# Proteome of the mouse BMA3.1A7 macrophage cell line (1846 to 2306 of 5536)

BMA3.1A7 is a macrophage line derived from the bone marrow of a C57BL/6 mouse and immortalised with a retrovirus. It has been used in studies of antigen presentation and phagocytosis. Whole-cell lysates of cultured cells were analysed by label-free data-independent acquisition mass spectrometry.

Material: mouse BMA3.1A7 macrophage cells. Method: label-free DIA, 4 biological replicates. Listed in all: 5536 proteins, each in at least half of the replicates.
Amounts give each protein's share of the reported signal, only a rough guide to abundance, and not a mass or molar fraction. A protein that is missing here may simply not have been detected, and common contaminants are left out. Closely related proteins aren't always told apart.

Symbol	Protein	Abundance (ppm)
Cops6	COP9 signalosome complex subunit 6	39
Psme3ip1	PSME3-interacting protein	39
Smarce1	SWI/SNF-related matrix-associated actin-dependent regulator of chromatin subfamily E member 1	39
Slc38a2	Sodium-coupled neutral amino acid symporter 2	39
Rheb	GTP-binding protein Rheb	39
Gtf2a1	Transcription initiation factor IIA subunit 1	39
Rnaseh2b	Ribonuclease H2 subunit B	39
Uqcrfs1	Cytochrome b-c1 complex subunit Rieske, mitochondrial	39
Kgd4	Alpha-ketoglutarate dehydrogenase component 4	39
Mrps17	Small ribosomal subunit protein uS17m	39
Q3TQI7	Splicing factor C9orf78 homolog	39
Trmt1	tRNA (guanine(26)-N(2))-dimethyltransferase	39
Thoc3	THO complex subunit 3	39
Acsf2	Medium-chain acyl-CoA ligase ACSF2, mitochondrial	39
Cd2ap	CD2-associated protein	39
Nle1	Notchless protein homolog 1	39
Rbm12	RNA-binding protein 12	39
Phrf1	PHD and RING finger domain-containing protein 1	38
Ak3	GTP:AMP phosphotransferase AK3, mitochondrial	38
Arf6	ADP-ribosylation factor 6	38
Smarcc2	SWI/SNF complex subunit SMARCC2	38
Mpst	3-mercaptopyruvate sulfurtransferase	38
Dnaja3	DnaJ homolog subfamily A member 3, mitochondrial	38
Nelfe	Negative elongation factor E	38
Acsl5	Long-chain-fatty-acid--CoA ligase 5	38
Rer1	Protein RER1	38
Ccdc22	Coiled-coil domain-containing protein 22	38
Anxa1	Annexin A1	38
Birc6	Dual E2 ubiquitin-conjugating enzyme/E3 ubiquitin-protein ligase BIRC6	38
Apoo	MICOS complex subunit Mic26	38
Ciao2b	Cytosolic iron-sulfur assembly component 2B	38
Dok2	Docking protein 2	38
Nagk	N-acetyl-D-glucosamine kinase	38
Chaf1b	Chromatin assembly factor 1 subunit B	38
Rragb/Rraga	Ras-related GTP-binding protein B	38
Emg1	Ribosomal RNA small subunit methyltransferase NEP1	38
Ddx20	Probable ATP-dependent RNA helicase DDX20	38
Micos13	MICOS complex subunit MIC13	38
Qtrt1	Queuine tRNA-ribosyltransferase catalytic subunit 1	38
Yars2	Tyrosine--tRNA ligase, mitochondrial	38
Dnpep	Aspartyl aminopeptidase	38
Dap3	Small ribosomal subunit protein mS29	38
Sec23ip	SEC23-interacting protein	38
Dock8	Dedicator of cytokinesis protein 8	38
Pus1	Pseudouridylate synthase 1 homolog	37
Hnrnpul1	Heterogeneous nuclear ribonucleoprotein U-like protein 1	37
Otulin	Ubiquitin thioesterase otulin	37
Akr1b7/Akr1b8	Aldo-keto reductase family 1 member B7	37
Csnk2a2	Casein kinase II subunit alpha'	37
Psmb10	Proteasome subunit beta type-10	37
Utp6	U3 small nucleolar RNA-associated protein 6 homolog	37
Morf4l2	Mortality factor 4-like protein 2	37
Mrpl38	Large ribosomal subunit protein mL38	37
Wdr74	WD repeat-containing protein 74	37
Ndufb4	NADH dehydrogenase [ubiquinone] 1 beta subcomplex subunit 4	37
Brcc3	Lys-63-specific deubiquitinase BRCC36	37
Fads1	Acyl-CoA (8-3)-desaturase	37
Emc1	ER membrane protein complex subunit 1	37
Atp6v1d	V-type proton ATPase subunit D	37
Xpot	Exportin-T	37
Pmpca	Mitochondrial-processing peptidase subunit alpha	37
Sirpa	Tyrosine-protein phosphatase non-receptor type substrate 1	37
Adpgk	ADP-dependent glucokinase	37
Supt4h1a/Supt4h1b	Transcription elongation factor SPT4-A	37
Arhgap25	Rho GTPase-activating protein 25	37
Cggbp1	CGG triplet repeat-binding protein 1	37
Brox	BRO1 domain-containing protein BROX	37
Cybb	NADPH oxidase 2	37
Exosc5	Exosome complex component RRP46	37
Tapbp	Tapasin	37
Clpx	ATP-dependent clpX-like chaperone, mitochondrial	37
Lyn	Tyrosine-protein kinase Lyn	37
Spag7	Sperm-associated antigen 7	37
Cab39	Calcium-binding protein 39	37
Ppp5c	Serine/threonine-protein phosphatase 5	37
Nemf	Ribosome quality control complex subunit NEMF	37
Nae1	NEDD8-activating enzyme E1 regulatory subunit	37
Dus3l	tRNA-dihydrouridine(47) synthase [NAD(P)(+)]-like	37
Emc10	ER membrane protein complex subunit 10	37
Esyt1	Extended synaptotagmin-1	36
Acaa2	3-ketoacyl-CoA thiolase, mitochondrial	36
Ogt	UDP-N-acetylglucosamine--peptide N-acetylglucosaminyltransferase 110 kDa subunit	36
Psmg2	Proteasome assembly chaperone 2	36
Cnot3	CCR4-NOT transcription complex subunit 3	36
Ccdc88b	Coiled-coil domain-containing protein 88B	36
Ddx10	Probable ATP-dependent RNA helicase DDX10	36
Ctr9	RNA polymerase-associated protein CTR9 homolog	36
Acot2	Acyl-coenzyme A thioesterase 2, mitochondrial	36
Mrps7	Small ribosomal subunit protein uS7m	36
Ubr4	E3 ubiquitin-protein ligase UBR4	36
Mlkl	Mixed lineage kinase domain-like protein	36
Thoc2	THO complex subunit 2	36
Clasp2	CLIP-associating protein 2	36
Mrps23	Small ribosomal subunit protein mS23	36
Pf4	Platelet factor 4	36
Arf5	ADP-ribosylation factor 5	36
Ndufv2	NADH dehydrogenase [ubiquinone] flavoprotein 2, mitochondrial	36
Zc3h18	Zinc finger CCCH domain-containing protein 18	36
Lamtor3	Ragulator complex protein LAMTOR3	36
Atp13a1	Endoplasmic reticulum transmembrane helix translocase	36
Babam2	BRISC and BRCA1-A complex member 2	36
Sting1	Stimulator of interferon genes protein	36
Utp15	U3 small nucleolar RNA-associated protein 15 homolog	36
Pitpnb	Phosphatidylinositol transfer protein beta isoform	36
Klc2	Kinesin light chain 2	35
Prim2	DNA primase large subunit	35
Rassf2	Ras association domain-containing protein 2	35
Mapk14	Mitogen-activated protein kinase 14	35
Eif2ak2	Interferon-induced, double-stranded RNA-activated protein kinase	35
Flnc	Filamin-C	35
Golm1	Golgi membrane protein 1	35
Rab31	Ras-related protein Rab-31	35
Ube3a	Ubiquitin-protein ligase E3A	35
Cc2d1b	Coiled-coil and C2 domain-containing protein 1B	35
Myo1f	Unconventional myosin-If	35
Fam3c	Protein FAM3C	35
Sltm	SAFB-like transcription modulator	35
Fnbp1	Formin-binding protein 1	35
Glo1	Lactoylglutathione lyase	35
Ikzf1	DNA-binding protein Ikaros	35
Ctu2	Cytoplasmic tRNA 2-thiolation protein 2	35
Pdk3	[Pyruvate dehydrogenase (acetyl-transferring)] kinase isozyme 3, mitochondrial	35
Spg21	Maspardin	35
Supt6h	Transcription elongation factor SPT6	35
Nelfa	Negative elongation factor A	35
Mrpl4	Large ribosomal subunit protein uL4m	35
Acp6	Lysophosphatidic acid phosphatase type 6	35
Nucb2	Nucleobindin-2	35
Gpr84	G-protein coupled receptor 84	35
Stx12	Syntaxin-12	35
Kdm1a	Lysine-specific histone demethylase 1A	35
Cstf1	Cleavage stimulation factor subunit 1	35
Gadd45gip1	Large ribosomal subunit protein mL64	35
Nfkbib	NF-kappa-B inhibitor beta	35
Phc2	Polyhomeotic-like protein 2	35
Pom121	Nuclear envelope pore membrane protein POM 121	35
Itsn1	Intersectin-1	35
Sypl1	Synaptophysin-like protein 1	35
Gorasp2	Golgi reassembly-stacking protein 2	35
Oga	Protein O-GlcNAcase	35
Mrpl39	Large ribosomal subunit protein mL39	35
Ncbp2	Nuclear cap-binding protein subunit 2	35
Gtf2e1	General transcription factor IIE subunit 1	35
Gfer	FAD-linked sulfhydryl oxidase ALR	35
Gnpda1	Glucosamine-6-phosphate deaminase 1	35
Prex1	Phosphatidylinositol 3,4,5-trisphosphate-dependent Rac exchanger 1 protein	35
Anxa11	Annexin A11	35
Gstm1	Glutathione S-transferase Mu 1	34
Mmgt1	ER membrane protein complex subunit 5	34
Spast	Spastin	34
Rtf2	Replication termination factor 2	34
Mrpl17	Large ribosomal subunit protein bL17m	34
Kifc1	Kinesin-like protein KIFC1	34
Ppm1b	Protein phosphatase 1B	34
Cd28	T-cell-specific surface glycoprotein CD28	34
Map1lc3b	Microtubule-associated protein 1 light chain 3 beta	34
Atl2	Atlastin-2	34
Uba6	Ubiquitin-like modifier-activating enzyme 6	34
Gpd2	Glycerol-3-phosphate dehydrogenase, mitochondrial	34
Far1	Fatty acyl-CoA reductase 1	34
Pum2	Pumilio homolog 2	34
Ndrg3	Protein NDRG3	34
Mak16	Protein MAK16 homolog	34
Crnkl1	Crooked neck-like protein 1	34
Rcl1	RNA 3'-terminal phosphate cyclase-like protein	34
Cpsf3	Cleavage and polyadenylation specificity factor subunit 3	34
Amdhd2	N-acetylglucosamine-6-phosphate deacetylase	34
Ap2a1	AP-2 complex subunit alpha-1	34
Tanc1	Protein TANC1	34
Faf1	FAS-associated factor 1	34
Tbcc	Tubulin-specific chaperone C	34
Apobr	Apolipoprotein B receptor	34
Trip12	E3 ubiquitin-protein ligase TRIP12	34
Rgs10	Regulator of G-protein signaling 10	34
Rpp25l	Ribonuclease P protein subunit p25-like protein	34
Adprs	ADP-ribosylhydrolase ARH3	34
Chaf1a	Chromatin assembly factor 1 subunit A	34
Ciao1	Probable cytosolic iron-sulfur protein assembly protein CIAO1	34
Nvl	Nuclear valosin-containing protein-like	33
Hax1	HCLS1-associated protein X-1	33
Fxn	Frataxin, mitochondrial	33
Rbm15	RNA-binding protein 15	33
Ppp1r10	Serine/threonine-protein phosphatase 1 regulatory subunit 10	33
Glg1	Golgi apparatus protein 1	33
Stk3	Serine/threonine-protein kinase 3	33
Capns1	Calpain small subunit 1	33
Noc3l	Nucleolar complex protein 3 homolog	33
Bud23	18S rRNA (guanine-N(7))-methyltransferase	33
Ndufa13	NADH dehydrogenase [ubiquinone] 1 alpha subcomplex subunit 13	33
Sfxn3	Sideroflexin-3	33
Ctdp1	RNA polymerase II subunit A C-terminal domain phosphatase	33
Vps11	Vacuolar protein sorting-associated protein 11 homolog	33
Grk2	Beta-adrenergic receptor kinase 1	33
Brd4	Bromodomain-containing protein 4	33
Pdlim5	PDZ and LIM domain protein 5	33
Rbm22	Pre-mRNA-splicing factor RBM22	33
Ltv1	Protein LTV1 homolog	33
Ppp6r3	Serine/threonine-protein phosphatase 6 regulatory subunit 3	33
Pnpo	Pyridoxine-5'-phosphate oxidase	33
Sde2	Splicing regulator SDE2	33
Ppp6c	Serine/threonine-protein phosphatase 6 catalytic subunit	33
Stau1	Double-stranded RNA-binding protein Staufen homolog 1	33
Mcmbp	Mini-chromosome maintenance complex-binding protein	33
Stat6	Signal transducer and transcription activator 6	33
Cul4b	Cullin-4B	33
Ndufa10	NADH dehydrogenase [ubiquinone] 1 alpha subcomplex subunit 10, mitochondrial	33
Rbm10	RNA-binding protein 10	33
Mta3	Metastasis-associated protein MTA3	33
Naa20	N-alpha-acetyltransferase 20	33
Strip1	Striatin-interacting protein 1	32
Ap3b1	AP-3 complex subunit beta-1	32
Utp20	Small subunit processome component 20 homolog	32
Vcpip1	Deubiquitinating protein VCPIP1	32
Mrps15	Small ribosomal subunit protein uS15m	32
Mical1	[F-actin]-monooxygenase MICAL1	32
Gnl1	Guanine nucleotide-binding protein-like 1	32
Trmt6	tRNA (adenine(58)-N(1))-methyltransferase non-catalytic subunit TRM6	32
Htra2	Serine protease HTRA2, mitochondrial	32
Tmx1	Thioredoxin-related transmembrane protein 1	32
Wdr5	WD repeat-containing protein 5	32
Nup133	Nuclear pore complex protein Nup133	32
Sec16a	Protein transport protein Sec16A	32
Rpf1	Ribosome production factor 1	32
Ubl7	Ubiquitin-like protein 7	32
Gcat	2-amino-3-ketobutyrate coenzyme A ligase, mitochondrial	32
Txlna	Alpha-taxilin	32
Eps8	Epidermal growth factor receptor kinase substrate 8	32
Glipr2	Golgi-associated plant pathogenesis-related protein 1	32
Slc16a1	Monocarboxylate transporter 1	32
Crlf3	Cytokine receptor-like factor 3	32
Ppp1r11	E3 ubiquitin-protein ligase PPP1R11	32
Spats2	Spermatogenesis-associated serine-rich protein 2	32
Aspscr1	Tether containing UBX domain for GLUT4	32
Vps13c	Intermembrane lipid transfer protein VPS13C	32
Tpx2	Targeting protein for Xklp2	32
Cdipt	CDP-diacylglycerol--inositol 3-phosphatidyltransferase	32
Mapre2	Microtubule-associated protein RP/EB family member 2	32
Arhgap30	Rho GTPase-activating protein 30	32
Mrpl21	Large ribosomal subunit protein bL21m	32
Pold3	DNA polymerase delta subunit 3	32
Snrpg	Small nuclear ribonucleoprotein G	32
Huwe1	E3 ubiquitin-protein ligase HUWE1	32
Pdlim2	PDZ and LIM domain protein 2	32
Csnk1a1	Casein kinase I isoform alpha	32
P4ha1	Prolyl 4-hydroxylase subunit alpha-1	32
Taco1	Translational activator of cytochrome c oxidase 1	32
Eefsec	Selenocysteine-specific elongation factor	32
Foxk1	Forkhead box protein K1	32
Gmfg	Glia maturation factor gamma	32
Sh3bp1	SH3 domain-binding protein 1	32
Nup58	Nucleoporin p58/p45	32
Hmgcs1	Hydroxymethylglutaryl-CoA synthase, cytoplasmic	32
Nup210	Nuclear pore membrane glycoprotein 210	31
Gns	N-acetylglucosamine-6-sulfatase	31
Glmp	Glycosylated lysosomal membrane protein	31
Ccdc93	Coiled-coil domain-containing protein 93	31
Clip1	CAP-Gly domain-containing linker protein 1	31
Fdxr	NADPH:adrenodoxin oxidoreductase, mitochondrial	31
Utp25	U3 small nucleolar RNA-associated protein 25 homolog	31
Ppil2	RING-type E3 ubiquitin-protein ligase PPIL2	31
Cers6	Ceramide synthase 6	31
Nup43	Nucleoporin Nup43	31
Cmas	N-acylneuraminate cytidylyltransferase	31
Rela	Transcription factor p65	31
Sqor	Sulfide:quinone oxidoreductase, mitochondrial	31
Cybc1	Cytochrome b-245 chaperone 1	31
Pola1	DNA polymerase alpha catalytic subunit	31
Ddx31	ATP-dependent DNA helicase DDX31	31
Ash2l	Set1/Ash2 histone methyltransferase complex subunit ASH2	31
Exosc2	Exosome complex component RRP4	31
Mtch1	Mitochondrial carrier homolog 1	31
Tssc4	U5 small nuclear ribonucleoprotein TSSC4	31
Gpd1l	Glycerol-3-phosphate dehydrogenase 1-like protein	31
Ilk	Scaffold protein ILK	31
Mapk3	Mitogen-activated protein kinase 3	31
Mrpl41	Large ribosomal subunit protein mL41	31
Nfkb2	Nuclear factor NF-kappa-B p100 subunit	31
Armc1	Armadillo repeat-containing protein 1	31
Cyth4	Cytohesin-4	31
Pdpk1	3-phosphoinositide-dependent protein kinase 1	31
Tmem109	Voltage-gated monoatomic cation channel TMEM109	31
Pde12	2',5'-phosphodiesterase 12	31
Tle3	Transducin-like enhancer protein 3	31
Atad3a	ATPase family AAA domain-containing protein 3A	31
Fkbp15	FK506-binding protein 15	31
Washc1	WASH complex subunit 1	31
Cfap20	Cilia- and flagella-associated protein 20	30
Top2b	DNA topoisomerase 2-beta	30
Osgep	tRNA N6-adenosine threonylcarbamoyltransferase	30
Bak1	Bcl-2 homologous antagonist/killer	30
Mia2	Melanoma inhibitory activity protein 2	30
Riok2	Serine/threonine-protein kinase RIO2	30
Dpm1	Dolichol-phosphate mannosyltransferase subunit 1	30
Rbm34	RNA-binding protein 34	30
Ciao2a	Cytosolic iron-sulfur assembly component 2A	30
Wdr82	WD repeat-containing protein 82	30
Macf1	Microtubule-actin cross-linking factor 1, isoforms 1/2/3/4	30
Eps15	Epidermal growth factor receptor substrate 15	30
Fxr1	RNA-binding protein FXR1	30
Nelfb	Negative elongation factor B	30
Papss1	Bifunctional 3'-phosphoadenosine 5'-phosphosulfate synthase 1	30
Snx9	Sorting nexin-9	30
Kri1	Protein KRI1 homolog	30
Dctn3	Dynactin subunit 3	30
Prkrip1	PRKR-interacting protein 1	30
Dhx30	ATP-dependent RNA helicase DHX30	30
Creld2	Protein disulfide isomerase Creld2	30
Mettl2	tRNA N(3)-cytidine methyltransferase METTL2	30
Tmem214	Transmembrane protein 214	30
Ccdc12	Coiled-coil domain-containing protein 12	30
Polr2l	DNA-directed RNA polymerases I, II, and III subunit RPABC5	30
Pxn	Paxillin	30
Ndufa9	NADH dehydrogenase [ubiquinone] 1 alpha subcomplex subunit 9, mitochondrial	30
Cpsf1	Cleavage and polyadenylation specificity factor subunit 1	30
Steap3	Metalloreductase STEAP3	30
Dctn1	Dynactin subunit 1	30
Ndufa6	NADH dehydrogenase [ubiquinone] 1 alpha subcomplex subunit 6	30
Pnkp	Bifunctional polynucleotide phosphatase/kinase	30
Adprh	ADP-ribosylhydrolase ARH1	30
Twf1	Twinfilin-1	30
Unc119	Protein unc-119 homolog A	30
Lmf2	Lipase maturation factor 2	30
Pus7	Pseudouridylate synthase 7 homolog	30
Acot9	Acyl-coenzyme A thioesterase 9, mitochondrial	30
Mrps9	Small ribosomal subunit protein uS9m	30
Kpna4	Importin subunit alpha-3	30
Mrm3	rRNA methyltransferase 3, mitochondrial	30
Adam8	Disintegrin and metalloproteinase domain-containing protein 8	30
Mrps33	Small ribosomal subunit protein mS33	30
Eea1	Early endosome antigen 1	30
Rab35	Ras-related protein Rab-35	30
Thyn1	Thymocyte nuclear protein 1	30
Etv6	Transcription factor ETV6	30
Pc	Pyruvate carboxylase, mitochondrial	30
Ak6	Adenylate kinase isoenzyme 6	29
Cul3	Cullin-3	29
Mrps30	Large ribosomal subunit protein mL65	29
Hibch	3-hydroxyisobutyryl-CoA hydrolase, mitochondrial	29
Tfip11	Tuftelin-interacting protein 11	29
Sacm1l	Phosphatidylinositol-3-phosphatase SAC1	29
Pkn1	Serine/threonine-protein kinase N1	29
Bcl2l13	Bcl-2-like protein 13	29
Sumf2	Inactive C-alpha-formylglycine-generating enzyme 2	29
Slc25a12	Electrogenic aspartate/glutamate antiporter SLC25A12, mitochondrial	29
S100a10	Protein S100-A10	29
Phf6	PHD finger protein 6	29
Endog	Endonuclease G, mitochondrial	29
Rexo4	RNA exonuclease 4	29
Ndufs7	NADH dehydrogenase [ubiquinone] iron-sulfur protein 7, mitochondrial	29
Diaph1	Protein diaphanous homolog 1	29
Arid1a	AT-rich interactive domain-containing protein 1A	29
Mettl1	tRNA (guanine-N(7)-)-methyltransferase	29
Hmbs	Porphobilinogen deaminase	29
Esf1	ESF1 homolog	29
Specc1	Cytospin-B	29
Map2k4	Dual specificity mitogen-activated protein kinase kinase 4	29
Mrps26	Small ribosomal subunit protein mS26	29
Gsr	Glutathione reductase, mitochondrial	29
Acbd3	Golgi resident protein GCP60	29
Cnot2	CCR4-NOT transcription complex subunit 2	29
Smndc1	Survival of motor neuron-related-splicing factor 30	29
Grk3/Grk2	G protein-coupled receptor kinase 3	29
Cyba	Cytochrome b-245 light chain	28
Gnl3l	Guanine nucleotide-binding protein-like 3-like protein	28
Slc20a1	Sodium-dependent phosphate transporter 1	28
Dhrs4	Dehydrogenase/reductase SDR family member 4	28
Msr1	Macrophage scavenger receptor types I and II	28
Plin2	Perilipin-2	28
Ahctf1	Protein ELYS	28
Fam98a	Protein FAM98A	28
Itsn2	Intersectin-2	28
Mrpl40	Large ribosomal subunit protein mL40	28
Rbm27	RNA-binding protein 27	28
Ndufb9	NADH dehydrogenase [ubiquinone] 1 beta subcomplex subunit 9	28
Strn	Striatin	28
Morc2a	ATPase MORC2A	28
Mepce	7SK snRNA methylphosphate capping enzyme	28
Wiz	Protein Wiz	28
RtcA	RNA 3'-terminal phosphate cyclase	28
Skap2	Src kinase-associated phosphoprotein 2	28
Arsb	Arylsulfatase B	28
Pcca	Propionyl-CoA carboxylase alpha chain, mitochondrial	28
Letm1	Mitochondrial proton/calcium exchanger protein	28
Ddx51	ATP-dependent RNA helicase DDX51	28
Cog5	Conserved oligomeric Golgi complex subunit 5	28
Tram1	Translocating chain-associated membrane protein 1	28
Mrps35	Small ribosomal subunit protein mS35	28
Tyms	Thymidylate synthase	28
Capn1	Calpain-1 catalytic subunit	28
Srgap2	SLIT-ROBO Rho GTPase-activating protein 2	28
Aqr	RNA helicase aquarius	28
Plek	Pleckstrin	28
Rbm5	RNA-binding protein 5	28
Gdi1	Rab GDP dissociation inhibitor alpha	28
Timm17a	Mitochondrial import inner membrane translocase subunit Tim17-A	28
Dnajc11	DnaJ homolog subfamily C member 11	28
Szrd1	SUZ RNA-binding domain-containing	28
Stxbp1	Syntaxin-binding protein 1	28
Baz1a	Bromodomain adjacent to zinc finger domain protein 1A	28
Hdhd2	Haloacid dehalogenase-like hydrolase domain-containing protein 2	28
Polr1g	DNA-directed RNA polymerase I subunit RPA34	28
Eif2b1	Translation initiation factor eIF2B subunit alpha	28
Eif2b2	Translation initiation factor eIF2B subunit beta	28
Acad9	Complex I assembly factor ACAD9, mitochondrial	28
Atad1	Outer mitochondrial transmembrane helix translocase	28
Ptgr2	Prostaglandin reductase 2	28
Sh3pxd2b	SH3 and PX domain-containing protein 2B	28
Smap2	Stromal membrane-associated protein 2	28
Ccs	Copper chaperone for superoxide dismutase	28
Pam16	Mitochondrial import inner membrane translocase subunit TIM16	28
Ankzf1	tRNA endonuclease ANKZF1	27
Rida	2-iminobutanoate/2-iminopropanoate deaminase	27
Zc3h4	Zinc finger CCCH domain-containing protein 4	27
Glb1	Beta-galactosidase	27
Polr1d	DNA-directed RNA polymerases I and III subunit RPAC2	27
Ctcf	Transcriptional repressor CTCF	27
Vti1a	Vesicle transport through interaction with t-SNAREs homolog 1A	27
Uchl1	Ubiquitin carboxyl-terminal hydrolase isozyme L1	27
Necap2	Adaptin ear-binding coat-associated protein 2	27
Gsk3b	Glycogen synthase kinase-3 beta	27
Rrp7a	Ribosomal RNA-processing protein 7 homolog A	27
Fam98b	Protein FAM98B	27
Elp2	Elongator complex protein 2	27
Champ1	Chromosome alignment-maintaining phosphoprotein 1	27
Abhd14b	Putative protein-lysine deacylase ABHD14B	27
Gk	Glycerol kinase	27
Zfr	Zinc finger RNA-binding protein	27
Sumo3	Small ubiquitin-related modifier 3	27
Ahcyl1	S-adenosylhomocysteine hydrolase-like protein 1	27
Cisd1	CDGSH iron-sulfur domain-containing protein 1	27
Setd3	Actin-histidine N-methyltransferase	27
Exosc4	Exosome complex component RRP41	27
Eif1ad	Probable RNA-binding protein EIF1AD	27
Sec62	Translocation protein SEC62	27
Rap1b	Ras-related protein Rap-1b	27
Os9	Protein OS-9	27
Rfc1	Replication factor C subunit 1	27
Sephs1	Selenide, water dikinase 1	27
Itga4	Integrin alpha-4	27
Rabac1	Prenylated Rab acceptor protein 1	27
Faf2	FAS-associated factor 2	27
Nomo1	BOS complex subunit NOMO1	27
Ccdc124	Coiled-coil domain-containing protein 124	27
Nploc4	Nuclear protein localization protein 4 homolog	27
Map1lc3a/Map1lc3b	Microtubule-associated protein 1 light chain 3 alpha	27
Zfp36l2	mRNA decay activator protein ZFP36L2	27
Tmem41b	Transmembrane protein 41B	26
Ptpn12	Tyrosine-protein phosphatase non-receptor type 12	26
Cmss1	Protein CMSS1	26
Zc3hc1	Zinc finger C3HC-type protein 1	26
Dhodh	Dihydroorotate dehydrogenase (quinone), mitochondrial	26
Smyd3	Histone-lysine N-methyltransferase SMYD3	26
Vps26b	Vacuolar protein sorting-associated protein 26B	26
Fam32a	Protein FAM32A	26
Sar1b	Small COPII coat GTPase SAR1B	26
Hexb	Beta-hexosaminidase subunit beta	26
Mrpl30	Large ribosomal subunit protein uL30m	26
Pbk	Lymphokine-activated killer T-cell-originated protein kinase	26
Ufl1	E3 UFM1-protein ligase 1	26
Fyb1	FYN-binding protein 1	26
LRWD1	Leucine-rich repeat and WD repeat-containing protein 1	26